**Homo sapiens PPP1R3G (Protein phosphatase 1 regulatory subunit 3G)**

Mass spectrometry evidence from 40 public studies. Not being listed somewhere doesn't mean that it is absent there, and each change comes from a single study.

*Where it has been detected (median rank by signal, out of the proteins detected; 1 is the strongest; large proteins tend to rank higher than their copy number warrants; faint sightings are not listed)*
intestinal organoid monolayers (Homo sapiens with microbial community) — rank 1400 of 6300 (1 study)
colon goblet cells — rank 2400 of 6800 (1 study)
articular chondrocytes — rank 2500 of 7200 (1 study)
transplanted colon organoids — rank 2500 of 6700 (1 study)
prostate cancer organoids — rank 2900 of 7100 (1 study)
placenta barrier model — rank 3000 of 7000 (1 study)
left ventricle — rank 3000 of 6100 (2 studies, 2700 to 3300)
THP-1 cells — rank 3000 of 6100 (5 studies, 2500 to 4300)
heart left ventricle — rank 3500 of 6800 (2 studies, 3400 to 3600)
right atrium — rank 3200 of 5200 (2 studies, 3100 to 3200)
heart — rank 2900 of 4400 (1 study)
intestinal epithelial cell monolayers — rank 3500 of 5500 (1 study)
MOLM-13 cells — rank 4200 of 7600 (2 studies, 3600 to 4700)
COR-L24 cells — rank 4400 of 8500 (1 study)
left atrium — rank 3500 of 5300 (1 study)
liver — rank 4100 of 7000 (3 studies, 4000 to 4400)
MM1 cells — rank 3800 of 5900 (1 study)
jejunal enteroids — rank 4200 of 6700 (1 study)
colon organoids — rank 4500 of 7500 (1 study)
THP-1 macrophages — rank 4900 of 7100 (1 study)
HMC3 cells — rank 5500 of 8200 (1 study)
PC-3 cells — rank 6200 of 9000 (1 study)

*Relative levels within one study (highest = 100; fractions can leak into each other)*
COG-LL-394h cells 100, COG-LL-355h cells 64, MHH-CALL-4 cells 54, MHH-CALL-2 cells 40, down to CCRF-SB cells 5

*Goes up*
differentiated epithelial cells of human colon organoids grown in vitro vs stem cells of human colon organoids grown in vitro; differentiated cells vs stem cells: 2.7-fold (n=3)
normal human dermal fibroblasts cultured in vitro; conversion into adipocyte-like cells vs non-converted fibroblasts: quantified only in Adipocyte-like (n=6)
human HCC827 lung adenocarcinoma cells; gefitinib-resistant HCC827/GR vs parental HCC827: quantified only in GR resistant (n=3)
human jejunal enteroids derived from adult stem cells; basal-out suspension culture vs Matrigel culture, both in differentiation medium for 6 days: 5.4-fold (n=4)
human PC3 prostate cancer cells vs human RWPE-1 benign prostate epithelial cells; PC3 prostate cancer cells vs benign RWPE-1 cells, both in MEM: 2.6-fold (n=3)
human SW1222 colorectal cancer cells; hypoxia vs normoxia, both at pH 7.4: quantified only in hypoxia pH 7.4 (n=3)

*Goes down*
human 22Rv1 prostate cancer cells vs human RWPE-1 benign prostate epithelial cells; 22Rv1 prostate cancer cells vs benign RWPE-1 cells, both in MEM: quantified only in RWPE-1 MEM (n=3)
human ASC/TERT1 adipose-derived mesenchymal stem cells carrying an empty vector; osteogenic induction for 14 days vs growth medium (day 0), mock control cells: 2-fold (n=3)
patient-derived GNS166 glioma stem cells cultured as adherent neural stem cell cultures; 5 µM FRB56 vs untreated: 2.3-fold (n=4)
human induced pluripotent stem cells 201B7 vs human dermal fibroblasts HDF1388 in culture; iPSC 201B7 vs parental dermal fibroblasts: quantified only in Fibroblasts (n=3)
human LNCaP prostate cancer cells vs human RWPE-1 benign prostate epithelial cells; LNCaP prostate cancer cells vs benign RWPE-1 cells, both in MEM: quantified only in RWPE-1 MEM (n=3)
human induced pluripotent stem cell-derived retinal pigment epithelium monolayers; 12 h after enzymatic dissociation vs undissociated monolayer: 1.3-fold (n=3)
human induced pluripotent stem cell-derived retinal pigment epithelium monolayers; 48 h after enzymatic dissociation vs undissociated monolayer: 1.6-fold (n=3)
in vitro differentiated human SGBS adipocytes; 10 µM TBBPS vs DMSO (4 days): 2.2-fold (n=4)
in vitro differentiated human SGBS adipocytes; rosiglitazone vs DMSO (8 days): 2.2-fold (n=3)
in vitro differentiated human SGBS adipocytes; 10 µM TBBPS vs DMSO (8 days): 2-fold (n=4)
in vitro differentiated human SGBS adipocytes; 10 µM TCBPS vs DMSO (8 days): 1.9-fold (n=4)
PMA-differentiated human THP-1 macrophages vs human THP-1 cells; PMA-differentiated M0 macrophages vs undifferentiated THP-1 monocytes: 3.1-fold (n=3)

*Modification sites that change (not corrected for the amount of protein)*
S141 phosphorylation (B7ZBB8): human cardiac myocytes (HCM) in culture; 10% serum (10 min) vs untreated: 5.3-fold lower (n=4)
S166 phosphorylation (B7ZBB8): human cardiac myocytes (HCM) in culture; 10% serum (10 min) vs untreated: 3.2-fold higher (n=4)
S84 phosphorylation (B7ZBB8): human RPE-1 retinal pigment epithelial cells; kinase-dead DYRK1A(K188R)-SFB vs wild-type DYRK1A-SFB overexpression: 1.4-fold higher (n=4)
S86 phosphorylation (B7ZBB8): human ACHN kidney cancer cells with RICTOR shRNA vs human ACHN kidney cancer cells with scrambled shRNA; RICTOR shRNA vs scrambled shRNA, both not irradiated: 5.7-fold higher (n=4)
S86 phosphorylation (B7ZBB8): human RPE1 epithelial cells; DYRK1B-SFB overexpression (doxycycline, 36 h) vs DYRK1B control line: 2.4-fold higher (n=2)
S86 phosphorylation (B7ZBB8): CMAS knockout THP-1 macrophages stimulated with LPS; lipid-tethered Siglec-9 glycopolypeptide vs vehicle, both with LPS for 5 min: 1.3-fold lower (n=3)
S9 phosphorylation (B7ZBB8): human cardiac myocytes (HCM) in culture; 10% serum (10 min) vs untreated: 6.3-fold higher (n=4)